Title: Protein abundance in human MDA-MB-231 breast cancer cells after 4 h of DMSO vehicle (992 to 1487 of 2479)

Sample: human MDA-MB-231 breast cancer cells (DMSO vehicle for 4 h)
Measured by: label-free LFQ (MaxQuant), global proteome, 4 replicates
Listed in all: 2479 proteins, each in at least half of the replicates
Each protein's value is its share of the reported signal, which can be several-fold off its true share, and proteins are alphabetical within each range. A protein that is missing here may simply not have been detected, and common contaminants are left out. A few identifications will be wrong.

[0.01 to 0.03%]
gene_name,description
A0A1W2PNV4,Actin-related protein 2/3 complex subunit 1A
ABCF1,ATP-binding cassette sub-family F member 1
ACACA,Acetyl-CoA carboxylase 1
ACADM,"Medium-chain specific acyl-CoA dehydrogenase, mitochondrial"
ACSL3,Fatty acid CoA ligase Acsl3
ACTL6A,Actin-like protein 6A
ADAR,Double-stranded RNA-specific adenosine deaminase
ADGRE5,Adhesion G protein-coupled receptor E5
ADPRS,ADP-ribosylhydrolase ARH3
AGPS,"Alkyldihydroxyacetonephosphate synthase, peroxisomal"
ANP32E,Acidic leucine-rich nuclear phosphoprotein 32 family member E
ANXA4,Annexin A4
ANXA7,Annexin A7
AP1M1,AP-1 complex subunit mu-1
AP2A1,AP-2 complex subunit alpha-1
APEH,Acylamino-acid-releasing enzyme
API5,Apoptosis inhibitor 5
ARID1A,AT-rich interactive domain-containing protein 1A
ARL6IP5,PRA1 family protein 3
ARPC1A,Actin-related protein 2/3 complex subunit 1A
ARPC5,Actin-related protein 2/3 complex subunit 5
ATAD3A/ATAD3B,ATPase family AAA domain-containing protein 3A
ATP1B1,Sodium/potassium-transporting ATPase subunit beta-1
ATP5PB,"ATP synthase peripheral stalk subunit b, mitochondrial"
ATP6V1A,V-type proton ATPase catalytic subunit A
ATP6V1B2,"V-type proton ATPase subunit B, brain isoform"
ATP6V1G1,V-type proton ATPase subunit G 1
ATXN10,Ataxin-10
ATXN2L,Ataxin-2-like protein
BAG6,Large proline-rich protein BAG6
BAX,Apoptosis regulator BAX
BCAS2,Pre-mRNA-splicing factor SPF27
BID,BH3-interacting domain death agonist
BLMH,Bleomycin hydrolase
BLVRA,Biliverdin reductase A
BOLA2,BolA-like protein 2
BUB3,Mitotic checkpoint protein BUB3
C11orf98,Uncharacterized protein C11orf98
CAMK2D,Calcium/calmodulin-dependent protein kinase type II subunit delta
CARHSP1,Calcium-regulated heat-stable protein 1
CAST,Calpastatin
CBR3,Carbonyl reductase [NADPH] 3
CCDC47,PAT complex subunit CCDC47
CD2AP,CD2-associated protein
CDK2,Cyclin-dependent kinase 2
CERS2,Ceramide synthase 2
CHD4,Chromodomain-helicase-DNA-binding protein 4
CHMP5,Charged multivesicular body protein 5
CIT,Citron Rho-interacting kinase
CKB,Creatine kinase B-type
CLUH,Clustered mitochondria protein homolog
COLGALT1,Procollagen galactosyltransferase 1
COPE,Coatomer subunit epsilon
COPS5,COP9 signalosome complex subunit 5
COPS8,COP9 signalosome complex subunit 8
CPT1A,"Carnitine O-palmitoyltransferase 1, liver isoform"
CRTAP,Cartilage-associated protein
CSTF1,Cleavage stimulation factor subunit 1
CSTF2,Cleavage stimulation factor subunit 2
CSTF2T,Cleavage stimulation factor subunit 2 tau variant
CSTF3,Cleavage stimulation factor subunit 3
CTNNA1,Catenin alpha-1
CTNNBL1,Beta-catenin-like protein 1
CTSZ,Cathepsin Z
CZIB,CXXC motif containing zinc binding protein
DBN1,Drebrin
DCTN3,Dynactin subunit 3
DCTPP1,dCTP pyrophosphatase 1
DDAH2,Putative hydrolase DDAH2
DDB1,DNA damage-binding protein 1
DDX17,Probable ATP-dependent RNA helicase DDX17
DDX46,Probable ATP-dependent RNA helicase DDX46
DIAPH1,Protein diaphanous homolog 1
DNAJB1,DnaJ homolog subfamily B member 1
DNAJC19,Mitochondrial import inner membrane translocase subunit TIM14
DNMT1,DNA (cytosine-5)-methyltransferase 1
DRAP1,Dr1-associated corepressor
DYNLL1,"Dynein light chain 1, cytoplasmic"
EDF1,Endothelial differentiation-related factor 1
EEF1E1,Eukaryotic translation elongation factor 1 epsilon-1
EHD4,EH domain-containing protein 4
EIF3E,Eukaryotic translation initiation factor 3 subunit E
EIF3G,Eukaryotic translation initiation factor 3 subunit G
EIF3J,Eukaryotic translation initiation factor 3 subunit J
EIF3K,Eukaryotic translation initiation factor 3 subunit K
EIF3M,Eukaryotic translation initiation factor 3 subunit M
EIF4G2,Eukaryotic translation initiation factor 4 gamma 2
EMG1,Ribosomal RNA small subunit methyltransferase NEP1
EPS8L2,Epidermal growth factor receptor kinase substrate 8-like protein 2
ESYT2,Extended synaptotagmin-2
ETF1,Eukaryotic peptide chain release factor subunit 1
EXOSC3,Exosome complex component RRP40
FAM114A1,Protein NOXP20
FAM3C,Protein FAM3C
FAM50A,Protein FAM50A
FARSA,Phenylalanine--tRNA ligase alpha subunit
FARSB,Phenylalanine--tRNA ligase beta subunit
FERMT2,Fermitin family homolog 2
FHL2,Four and a half LIM domains protein 2
FIP1L1,Pre-mRNA 3'-end-processing factor FIP1
FKBP5,Peptidyl-prolyl cis-trans isomerase FKBP5
FLII,Protein flightless-1 homolog
FTSJ3,pre-rRNA 2'-O-ribose RNA methyltransferase FTSJ3
GALK1,Galactokinase
GAR1,H/ACA ribonucleoprotein complex subunit 1
GET3,ATPase GET3
GFPT1,Glutamine--fructose-6-phosphate aminotransferase [isomerizing] 1
GFUS,GDP-L-fucose synthase
GGCT,Gamma-glutamylcyclotransferase
GLRX3,Glutaredoxin-3
GMPR2,GMP reductase 2
GNB4,Guanine nucleotide-binding protein subunit beta-4
GNL3,Guanine nucleotide-binding protein-like 3
GOLGB1,Golgin subfamily B member 1
GRHPR,Glyoxylate reductase/hydroxypyruvate reductase
GRSF1,G-rich sequence factor 1
GSR,"Glutathione reductase, mitochondrial"
GSTZ1,Maleylacetoacetate isomerase
HDGFL2,Hepatoma-derived growth factor-related protein 2
HEXIM1,Protein HEXIM1
HIGD1A,"HIG1 domain family member 1A, mitochondrial"
HK2,Hexokinase-2
HLA-B,"HLA class I histocompatibility antigen, B alpha chain"
HSDL2,Hydroxysteroid dehydrogenase-like protein 2
HTATSF1,17S U2 SnRNP complex component HTATSF1
HUWE1,E3 ubiquitin-protein ligase HUWE1
IDH1,Isocitrate dehydrogenase [NADP] cytoplasmic
IFI16,Gamma-interferon-inducible protein 16
IFIT1,Antiviral innate immune response effector IFIT1
IGF2BP2,Insulin-like growth factor 2 mRNA-binding protein 2
IGF2R,Cation-independent mannose-6-phosphate receptor
IGFBP7,Insulin-like growth factor-binding protein 7
ILK,Scaffold protein ILK
ILVBL,2-hydroxyacyl-CoA lyase 2
IMPA1,Inositol monophosphatase 1
ITGB4,Integrin beta-4
ITPA,Inosine triphosphate pyrophosphatase
KCTD12,BTB/POZ domain-containing protein KCTD12
KHDRBS3,"KH domain-containing, RNA-binding, signal transduction-associated protein 3"
KPNA6,Importin subunit alpha-7
KTN1,Kinectin
LAMP1,Lysosome-associated membrane glycoprotein 1
LAMTOR1,Ragulator complex protein LAMTOR1
LARP1,La-related protein 1
LARP4,La-related protein 4
LETM1,Mitochondrial proton/calcium exchanger protein
LMAN2,Vesicular integral-membrane protein VIP36
LPP,Lipoma-preferred partner
LRRC47,Leucine-rich repeat-containing protein 47
LRRFIP1,Leucine-rich repeat flightless-interacting protein 1
LSM4,U6 snRNA-associated Sm-like protein LSm4
LUC7L2/FMC1,Putative RNA-binding protein Luc7-like 2
LUZP1,Leucine zipper protein 1
MAP1B,Microtubule-associated protein 1B
MBOAT7,Membrane-bound acylglycerophosphatidylinositol O-acyltransferase MBOAT7
MCAM,Cell surface glycoprotein MUC18
MCCC2,"Methylcrotonoyl-CoA carboxylase beta chain, mitochondrial"
MCM6,DNA replication licensing factor MCM6
MCM7,DNA replication licensing factor MCM7
MFAP1,Microfibrillar-associated protein 1
MPHOSPH10,U3 small nucleolar ribonucleoprotein protein MPP10
MPI,Mannose-6-phosphate isomerase
MRPL11,Large ribosomal subunit protein uL11m
MRPL45,Large ribosomal subunit protein mL45
MRTO4,mRNA turnover protein 4 homolog
MT1X,Metallothionein-1X
MTDH,Protein LYRIC
MYADM,Myeloid-associated differentiation marker
NAPA,Alpha-soluble NSF attachment protein
NARS1,"Asparagine--tRNA ligase, cytoplasmic"
NAT10,RNA cytidine acetyltransferase
NCAPH,Condensin complex subunit 2
NHP2,H/ACA ribonucleoprotein complex subunit 2
NIBAN1,Protein Niban 1
NOP56,Nucleolar protein 56
NTMT1,N-terminal Xaa-Pro-Lys N-methyltransferase 1
NUP88,Nuclear pore complex protein Nup88
NXN,Nucleoredoxin
OGA,Protein O-GlcNAcase
OGT,UDP-N-acetylglucosamine--peptide N-acetylglucosaminyltransferase 110 kDa subunit
P3H1,Prolyl 3-hydroxylase 1
P4HA1,Prolyl 4-hydroxylase subunit alpha-1
PALLD,Palladin
PAPSS2,Bifunctional 3'-phosphoadenosine 5'-phosphosulfate synthase 2
PAWR,PRKC apoptosis WT1 regulator protein
PDE12,"2',5'-phosphodiesterase 12"
PDS5A,Sister chromatid cohesion protein PDS5 homolog A
PEA15,Astrocytic phosphoprotein PEA-15
PFDN6,Prefoldin subunit 6
PHPT1,14 kDa phosphohistidine phosphatase
PLAU,Urokinase-type plasminogen activator
PML,Protein PML
PNN,Pinin
PNPO,Pyridoxine-5'-phosphate oxidase
POFUT1,GDP-fucose protein O-fucosyltransferase 1
POLDIP3,Polymerase delta-interacting protein 3
POLE3,DNA polymerase epsilon subunit 3
POLR1E,DNA-directed RNA polymerase I subunit RPA49
PPIH,Peptidyl-prolyl cis-trans isomerase H
PPME1,Protein phosphatase methylesterase 1
PPP2R2A,Serine/threonine-protein phosphatase 2A 55 kDa regulatory subunit B alpha isoform
PPP5C,Serine/threonine-protein phosphatase 5
PPP6C,Serine/threonine-protein phosphatase 6 catalytic subunit
PRKAR2A,cAMP-dependent protein kinase type II-alpha regulatory subunit
PRPF3,U4/U6 small nuclear ribonucleoprotein Prp3
PRPS1,Ribose-phosphate pyrophosphokinase 1
PSAT1,Phosphoserine aminotransferase
PSMB2,Proteasome subunit beta type-2
PSMB7,Proteasome subunit beta type-7
PSMD1,26S proteasome non-ATPase regulatory subunit 1
PSMD13,26S proteasome non-ATPase regulatory subunit 13
PSMD14,26S proteasome non-ATPase regulatory subunit 14
PSMD9,26S proteasome non-ATPase regulatory subunit 9
PSPC1,Paraspeckle component 1
PTPN11,Tyrosine-protein phosphatase non-receptor type 11
PVR,Poliovirus receptor
RAB35,Ras-related protein Rab-35
RAB5B,Ras-related protein Rab-5B
RAC2,Ras-related C3 botulinum toxin substrate 2
RAD50,DNA repair protein RAD50
RAE1,mRNA export factor RAE1
RANBP3,Ran-binding protein 3
RAP1GDS1,Rap1 GTPase-GDP dissociation stimulator 1
RAVER1,Ribonucleoprotein PTB-binding 1
RBM14,RNA-binding protein 14
RBM4,RNA-binding protein 4
RBX1,E3 ubiquitin-protein ligase RBX1
RDH11,Retinol dehydrogenase 11
RDX,Radixin
REXO2,"Oligoribonuclease, mitochondrial"
RFC2,Replication factor C subunit 2
RFC5,Replication factor C subunit 5
RIC8A,Chaperone Ric-8A
RO60,RNA-binding protein RO60
RPE,Ribulose-phosphate 3-epimerase
RPF2,Ribosome production factor 2 homolog
RRM1,Ribonucleoside-diphosphate reductase large subunit
RTN3,Reticulon-3
S100A16,Protein S100-A16
S100A4,Protein S100-A4
SAE1,SUMO-activating enzyme subunit 1
SAFB2,Scaffold attachment factor B2
SCAMP3,Secretory carrier-associated membrane protein 3
SCO1,"Protein SCO1 homolog, mitochondrial"
SCP2,Sterol carrier protein 2
SDAD1,Protein SDA1 homolog
SDCBP,Syntenin-1
SDF2,Stromal cell-derived factor 2
SDF4,45 kDa calcium-binding protein
SEC31A,Protein transport protein Sec31A
SEPHS1,"Selenide, water dikinase 1"
SERPINB6,Serpin B6
SFXN1,Sideroflexin-1
SH3GL1,Endophilin-A2
SH3GLB1,Endophilin-B1
SLC7A5,Large neutral amino acids transporter small subunit 1
SMARCA5,SWI/SNF-related matrix-associated actin-dependent regulator of chromatin subfamily A member 5
SNRPA,U1 small nuclear ribonucleoprotein A
SNRPA1,U2 small nuclear ribonucleoprotein A'
SNW1,SNW domain-containing protein 1
SNX3,Sorting nexin-3
SNX6,Sorting nexin-6
SPAG9,C-Jun-amino-terminal kinase-interacting protein 4
SPATS2L,SPATS2-like protein
SPCS2,Signal peptidase complex subunit 2
SRI,Sorcin
SRP68,Signal recognition particle subunit SRP68
SRP72,Signal recognition particle subunit SRP72
SRRM2,Serine/arginine repetitive matrix protein 2
SSR4,Translocon-associated protein subunit delta
STAU1,Double-stranded RNA-binding protein Staufen homolog 1
STUB1,E3 ubiquitin-protein ligase CHIP
SUCLG2,"Succinate--CoA ligase [GDP-forming] subunit beta, mitochondrial"
SUPT4H1,Transcription elongation factor SPT4
TAX1BP3,Tax1-binding protein 3
TBL2,Transducin beta-like protein 2
TCOF1,Treacle protein
TFAM,"Transcription factor A, mitochondrial"
THBS1,Thrombospondin-1
THOP1,Thimet oligopeptidase
TIMM44,Mitochondrial import inner membrane translocase subunit TIM44
TIMM9,Mitochondrial import inner membrane translocase subunit Tim9
TIPRL,TIP41-like protein
TJP2,Tight junction protein 2
TMED9,Transmembrane emp24 domain-containing protein 9
TOMM34,Mitochondrial import receptor subunit TOM34
TOP2A,DNA topoisomerase 2-alpha
TRA2A,Transformer-2 protein homolog alpha
TRAP1,"Heat shock protein 75 kDa, mitochondrial"
TSR1,Pre-rRNA-processing protein TSR1 homolog
TTC1,Tetratricopeptide repeat protein 1
TUBA4A,Tubulin alpha-4A chain
TWF2,Twinfilin-2
TXNL1,Thioredoxin-like protein 1
UBA2,SUMO-activating enzyme subunit 2
UBA6,Ubiquitin-like modifier-activating enzyme 6
UCHL3,Ubiquitin carboxyl-terminal hydrolase isozyme L3
UGDH,UDP-glucose 6-dehydrogenase
UNC13D,Protein unc-13 homolog D
UPF1,Regulator of nonsense transcripts 1
UQCRB,Cytochrome b-c1 complex subunit 7
UQCRC2,"Cytochrome b-c1 complex subunit 2, mitochondrial"
UQCRFS1/UQCRFS1P1,"Cytochrome b-c1 complex subunit Rieske, mitochondrial"
UROD,Uroporphyrinogen decarboxylase
VAPB,Vesicle-associated membrane protein-associated protein B/C
VPS28,Vacuolar protein sorting-associated protein 28 homolog
VRK1,Serine/threonine-protein kinase VRK1
XRN2,5'-3' exoribonuclease 2
YBX3,Y-box-binding protein 3
ZC3H14,Zinc finger CCCH domain-containing protein 14
ZFR,Zinc finger RNA-binding protein
ZNRD2,Protein ZNRD2
ZW10,Centromere/kinetochore protein zw10 homolog

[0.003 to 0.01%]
symbol,description
ACO1,Cytoplasmic aconitate hydratase
AFG3L2,Mitochondrial inner membrane m-AAA protease component AFG3L2
AHCTF1,Protein ELYS
AK4,"Adenylate kinase 4, mitochondrial"
ALAD,Delta-aminolevulinic acid dehydratase
ALDH2,"Aldehyde dehydrogenase, mitochondrial"
ALDH6A1,"Methylmalonate-semialdehyde/malonate-semialdehyde dehydrogenase [acylating], mitochondrial"
ANO10,Anoctamin-10
APLP2,Amyloid beta precursor like protein 2
APRT,Adenine phosphoribosyltransferase
ARMC6,Armadillo repeat-containing protein 6
ASPH,Aspartyl/asparaginyl beta-hydroxylase
ATG3,Ubiquitin-like-conjugating enzyme ATG3
ATP1B3,Sodium/potassium-transporting ATPase subunit beta-3
ATP2B1,Plasma membrane calcium-transporting ATPase 1
AXL,Tyrosine-protein kinase receptor UFO
BCL2L1,Bcl-2-like protein 1
BMS1,Ribosome biogenesis protein BMS1 homolog
BPNT1,"3'(2'),5'-bisphosphate nucleotidase 1"
CAPZA2,F-actin-capping protein subunit alpha-2
CCDC6,Coiled-coil domain-containing protein 6
CCN1,CCN family member 1
CCN2,CCN family member 2
CDC5L,Cell division cycle 5-like protein
CDCA8,Borealin
CELF1,CUGBP Elav-like family member 1
CIAO2B,Cytosolic iron-sulfur assembly component 2B
CKAP5,Cytoskeleton-associated protein 5
CKS2,Cyclin-dependent kinases regulatory subunit 2
CPSF3,Cleavage and polyadenylation specificity factor subunit 3
CPSF6,Cleavage and polyadenylation specificity factor subunit 6
CRIP2,Cysteine-rich protein 2
CYB5B,Cytochrome b5 type B
DCTD,Deoxycytidylate deaminase
DDX18,ATP-dependent RNA helicase DDX18
DDX42,ATP-dependent RNA helicase DDX42
DDX56,Probable ATP-dependent RNA helicase DDX56
DECR1,"2,4-dienoyl-CoA reductase [(3E)-enoyl-CoA-producing], mitochondrial"
DERA,Deoxyribose-phosphate aldolase
DLAT,"Dihydrolipoyllysine-residue acetyltransferase component of pyruvate dehydrogenase complex, mitochondrial"
DLGAP5,Disks large-associated protein 5
DR1,Protein Dr1
ECI1,"Enoyl-CoA delta isomerase 1, mitochondrial"
ECI2,Enoyl-CoA delta isomerase 2
EIF2A,Eukaryotic translation initiation factor 2A
EIF2B2,Translation initiation factor eIF2B subunit beta
EIF2S2,Eukaryotic translation initiation factor 2 subunit 2
ELAC2,Zinc phosphodiesterase ELAC protein 2
EML4,Echinoderm microtubule-associated protein-like 4
ENSA,Alpha-endosulfine
EWSR1,RNA-binding protein EWS
EXOSC10,Exosome complex component 10
FAHD1,"Oxaloacetate tautomerase FAHD1, mitochondrial"
FKBP2,Peptidyl-prolyl cis-trans isomerase FKBP2
FMR1,Fragile X messenger ribonucleoprotein 1
GBA1,Lysosomal acid glucosylceramidase
GCLM,Glutamate--cysteine ligase regulatory subunit
GCSH,"Glycine cleavage system H protein, mitochondrial"
GID8,Glucose-induced degradation protein 8 homolog
GLRX,Glutaredoxin-1
GMDS,"GDP-mannose 4,6 dehydratase"
GNAI3,Guanine nucleotide-binding protein G(i) subunit alpha-3
GPS1,COP9 signalosome complex subunit 1
GRB2,Growth factor receptor-bound protein 2
GSS,Glutathione synthetase
GSTK1,Glutathione S-transferase kappa 1
GTPBP4,GTP-binding protein 4
H2AC20,Histone H2A type 2-C
HDAC2,Histone deacetylase 2
HGS,Hepatocyte growth factor-regulated tyrosine kinase substrate
HSD17B11,Estradiol 17-beta-dehydrogenase 11
HSD17B4,Peroxisomal multifunctional enzyme type 2
IARS2,"Isoleucine--tRNA ligase, mitochondrial"
IDH3A,"Isocitrate dehydrogenase [NAD] subunit alpha, mitochondrial"
IDH3B,"Isocitrate dehydrogenase [NAD] subunit beta, mitochondrial"
IFIT3,Interferon-induced protein with tetratricopeptide repeats 3
IKBKG,NF-kappa-B essential modulator
ITGA2,Integrin alpha-2
ITGA6,Integrin alpha-6
LACTB2,Endoribonuclease LACTB2
LGALS3BP,Galectin-3-binding protein
LLPH,Protein LLP homolog
LONP1,"Lon protease homolog, mitochondrial"
LSG1,Large subunit GTPase 1 homolog
LSM12,Protein LSM12
MAP7D1,MAP7 domain-containing protein 1
MAVS,Mitochondrial antiviral-signaling protein
MEA1,Male-enhanced antigen 1
MMGT1,ER membrane protein complex subunit 5
MRE11,Double-strand break repair protein MRE11
MRPL15,Large ribosomal subunit protein uL15m
MRPL16,Large ribosomal subunit protein uL16m
MRPL28,Large ribosomal subunit protein bL28m
MRPL37,Large ribosomal subunit protein mL37
MRPL46,Large ribosomal subunit protein mL46
MRPL49,Large ribosomal subunit protein mL49
MRPL51,Large ribosomal subunit protein mL51
MRPS23,Small ribosomal subunit protein mS23
MRPS35,Small ribosomal subunit protein mS35
MRPS9,Small ribosomal subunit protein uS9m
MXRA7,Matrix-remodeling-associated protein 7
MYO6,Unconventional myosin-VI
NCAPD2,Condensin complex subunit 1
NCLN,BOS complex subunit NCLN
NDUFS1,"NADH-ubiquinone oxidoreductase 75 kDa subunit, mitochondrial"
NEU1,Sialidase-1
NHERF1,Na(+)/H(+) exchange regulatory cofactor NHE-RF1
NIFK,MKI67 FHA domain-interacting nucleolar phosphoprotein
NMT1,Glycylpeptide N-tetradecanoyltransferase 1
NNT,"NAD(P) transhydrogenase, mitochondrial"
NOP10,H/ACA ribonucleoprotein complex subunit 3
NRP1,Neuropilin-1
NUP98,Nuclear pore complex protein Nup98-Nup96
OGFR,Opioid growth factor receptor
OPA1,"Dynamin-like GTPase OPA1, mitochondrial"
OSBP,Oxysterol-binding protein 1
PACSIN2,Protein kinase C and casein kinase substrate in neurons protein 2
PAPSS1,Bifunctional 3'-phosphoadenosine 5'-phosphosulfate synthase 1
PBDC1,Protein PBDC1
PDAP1,28 kDa heat- and acid-stable phosphoprotein
PDCD10,Programmed cell death protein 10
PDHX,"Pyruvate dehydrogenase protein X component, mitochondrial"
PEPD,Xaa-Pro dipeptidase
PFKL,"ATP-dependent 6-phosphofructokinase, liver type"
PGM2,Phosphopentomutase
PGM3,Phosphoacetylglucosamine mutase
PGRMC1,Membrane-associated progesterone receptor component 1
PLRG1,Pleiotropic regulator 1
PMM2,Phosphomannomutase 2
PMVK,Phosphomevalonate kinase
POLR1D,DNA-directed RNA polymerases I and III subunit RPAC2
POLR2E,"DNA-directed RNA polymerases I, II, and III subunit RPABC1"
PPP1CB,Serine/threonine-protein phosphatase PP1-beta catalytic subunit
PPP1R18,Phostensin
PPP2R5D,Serine/threonine-protein phosphatase 2A 56 kDa regulatory subunit delta isoform
PRMT1,Protein arginine N-methyltransferase 1
PRPF4,U4/U6 small nuclear ribonucleoprotein Prp4
PRPF6,Pre-mRNA-processing factor 6
PRPS2,Ribose-phosphate pyrophosphokinase 2
PSAP,Prosaposin
PSMD12,26S proteasome non-ATPase regulatory subunit 12
PYCR1,"Pyrroline-5-carboxylate reductase 1, mitochondrial"
PYCR3,Pyrroline-5-carboxylate reductase 3
PYGL,"Glycogen phosphorylase, liver form"
QDPR,Dihydropteridine reductase
RACGAP1,Rac GTPase-activating protein 1
RAPH1,Ras-associated and pleckstrin homology domains-containing protein 1
RBMS2,"RNA-binding motif, single-stranded-interacting protein 2"
RFTN1,Raftlin
RING1,E3 ubiquitin-protein ligase RING1
RRP1,Ribosomal RNA processing protein 1 homolog A
SDHB,"Succinate dehydrogenase [ubiquinone] iron-sulfur subunit, mitochondrial"
SEC23IP,SEC23-interacting protein
SLTM,SAFB-like transcription modulator
SMN1,Survival motor neuron protein
SMU1,WD40 repeat-containing protein SMU1
SNX12,Sorting nexin-12
SRM,Spermidine synthase
SRPK1,SRSF protein kinase 1
SRSF9,Serine/arginine-rich splicing factor 9
STAMBP,STAM-binding protein
SURF6,Surfeit locus protein 6
SVIL,Supervillin
TACO1,Translational activator of cytochrome c oxidase 1
TCEA1,Transcription elongation factor A protein 1
TIAL1,Nucleolysin TIAR
TIMM10,Mitochondrial import inner membrane translocase subunit Tim10
TIMM50,Mitochondrial import inner membrane translocase subunit TIM50
TOMM22,Mitochondrial import receptor subunit TOM22 homolog
TOR1AIP1,Torsin-1A-interacting protein 1
TPD52,Tumor protein D52
TPX2,Targeting protein for Xklp2
TYMS,Thymidylate synthase
UBAP2L,Ubiquitin-associated protein 2-like
UBASH3B,Ubiquitin-associated and SH3 domain-containing protein B
UBE2K,Ubiquitin-conjugating enzyme E2 K
UGP2,UTP--glucose-1-phosphate uridylyltransferase
USO1,General vesicular transport factor p115
VPS26A,Vacuolar protein sorting-associated protein 26A
VPS29,Vacuolar protein sorting-associated protein 29
XPNPEP1,Xaa-Pro aminopeptidase 1
YY1,Transcriptional repressor protein YY1
ZNF326,DBIRD complex subunit ZNF326